SAOUHSC_00716 (DoxX family protein) in Staphylococcus aureus [Q2G2G1]

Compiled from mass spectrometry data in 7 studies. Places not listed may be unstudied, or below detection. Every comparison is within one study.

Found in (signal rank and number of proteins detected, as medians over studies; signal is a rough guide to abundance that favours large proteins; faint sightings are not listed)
cultured cells  rank 500 of 1500 (5 studies, 150 to 940)

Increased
sorafenib-resistant isolate (3rd) vs wild type [Staphylococcus aureus NCTC 8325 cells grown in B medium]: 7-fold (n=4)
A549 cell infection environment vs TSB medium [ciprofloxacin-sensitive Staphylococcus aureus (strain NCTC 8325 background)]: 5.6-fold (n=3)
ciprofloxacin-resistant vs ciprofloxacin-sensitive strain, both in TSB medium [ciprofloxacin-resistant Staphylococcus aureus (strain NCTC 8325 background) vs ciprofloxacin-sensitive Staphylococcus aureus (strain NCTC 8325 background)]: 8.2-fold (n=3)
monensin-resistant mutant 4 vs susceptible parent strain [Staphylococcus aureus USA300 JE2 strains grown in Mueller-Hinton broth]: 1.7-fold (n=2)

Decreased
monensin-resistant mutant 3 vs susceptible parent strain [Staphylococcus aureus USA300 JE2 strains grown in Mueller-Hinton broth]: 1.5-fold (n=2)
3.13 µM I16 vs DMSO, stationary phase [Staphylococcus aureus NCTC 8325 cultures in stationary growth phase]: 1.6-fold (n=3)